# Dab2 – Disabled homolog 2, Rattus norvegicus [O88797]

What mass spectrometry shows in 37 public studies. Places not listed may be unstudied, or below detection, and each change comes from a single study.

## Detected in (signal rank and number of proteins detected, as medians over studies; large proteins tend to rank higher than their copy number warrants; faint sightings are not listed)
kidney	no. 270 of 4000 (6 studies, 140 to 570)
kidney tubules	no. 550 of 5900 (1 study)
NR8383 cells	no. 560 of 3700 (2 studies, 550 to 560)
urine	no. 410 of 1900 (1 study)
glomerulus	no. 1100 of 6200 (1 study)
heart primordium	no. 1200 of 7200 (1 study)
astrocytes	no. 940 of 3700 (1 study)
NR8383 macrophages	no. 580 of 1300 (1 study)
bone marrow mesenchymal stromal cells	no. 1600 of 7300 (1 study)
cardiomyocytes	no. 1300 of 4000 (3 studies, 1300 to 1400)
spleen	no. 1000 of 2600 (1 study)
primitive heart tube	no. 2000 of 7100 (1 study)
right atrium	no. 1800 of 5700 (1 study)
ovary	no. 1200 of 2400 (1 study)
lung	no. 1900 of 5100 (3 studies, 1200 to 4200)
left atrium	no. 2100 of 5600 (1 study)
right ventricle	no. 2100 of 5300 (1 study)
R28 cells	no. 1900 of 4200 (1 study)
left ventricle	no. 2200 of 5400 (1 study)
heart	no. 2000 of 4200 (4 studies, 1300 to 4600)
cardiomyocyte-neuron co-culture	no. 1500 of 2500 (1 study)
neurointermediate lobe of pituitary	no. 2600 of 6800 (1 study)
skeletal muscle	no. 1900 of 3400 (1 study)
cardiac fibroblasts	no. 1700 of 2800 (1 study)
testis	no. 1800 of 3000 (4 studies, 1700 to 2900)
atrial cardiomyocytes	no. 2200 of 4400 (1 study)
liver	no. 2600 of 5300 (2 studies, 1400 to 3700)
submandibular gland	no. 2400 of 4700 (1 study)
RCS cells	no. 2100 of 3400 (1 study)
trigeminal ganglion	no. 2700 of 4800 (1 study)
heart left ventricle	no. 2700 of 3900 (1 study)

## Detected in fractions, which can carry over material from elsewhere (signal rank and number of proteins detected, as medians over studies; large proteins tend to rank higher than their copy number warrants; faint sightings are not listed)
kidney, mitochondria	no. 120 of 810 (1 study)
outer renal cortex, depleted of abundant proteins	no. 210 of 1500 (1 study)
juxtamedullary renal cortex, depleted of abundant proteins	no. 250 of 1500 (1 study)

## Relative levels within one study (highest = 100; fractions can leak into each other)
kidney 100, spleen 9, lung 8, heart 6, down to brain 1
kidney 100, lung 12, skeletal muscle 12, testis 7
microvascular fragment spheroids 100, tumor cell spheroids 97, angiotumoroids 35

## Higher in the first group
hypoxia-ischemia with placebo vs sham surgery — right brain hemisphere of postnatal day 7 Wistar rat pups — 1.5× (n=12)

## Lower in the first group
angiotumoroid (tumor cells plus microvascular fragments) vs tumor cell spheroid — angiotumoroids of primary rat breast tumor cells co-cultured with adipose-derived microvascular fragments in low-attachment culture vs spheroids of primary rat breast tumor cells grown in low-attachment culture — 2.5× (n=4)
angiotumoroid (tumor cells plus microvascular fragments) vs microvascular fragment spheroid — angiotumoroids of primary rat breast tumor cells co-cultured with adipose-derived microvascular fragments in low-attachment culture vs spheroids of rat adipose-derived microvascular fragments grown in low-attachment culture — 2.8× (n=4)
1 day of differentiation vs undifferentiated myoblasts — membrane-enriched fraction of rat L6 myoblast cell line differentiated into myotubes — 1.4× (n=3)

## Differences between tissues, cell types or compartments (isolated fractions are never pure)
cardiac fibroblasts vs cardiomyocytes — Rattus norvegicus — 1.6× lower (n=3)
defect callus with scaffold vs contralateral bone, non-diabetic rats, 21 days — femoral bone tissue of rats — 1.7× higher (n=4)
defect callus with scaffold vs contralateral bone, diabetic rats, 21 days — femoral bone tissue of rats — 1.8× higher (n=4)
kidney vs lung — Rattus norvegicus — 14× higher (n=8, technical repeats)
kidney vs liver — Rattus norvegicus — 18× higher (n=3)
tubules vs glomeruli, after ex vivo perifusion — Rattus norvegicus — 2.3× higher (n=3)
lung vs kidney — Rattus norvegicus — 8.5× lower (n=4)
leg muscle vs kidney — Rattus norvegicus — 7.5× lower (n=4)
testis vs kidney — Rattus norvegicus — 14× lower (n=4)

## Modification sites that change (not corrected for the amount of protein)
S401 phosphorylation (O88797): hyperosmotic stress vs untreated — differentiated rat L6 myotubes — 2.6× higher (n=3)
S729 phosphorylation (O88797): hyperosmotic stress vs untreated — differentiated rat L6 myotubes — 5.9× higher (n=3)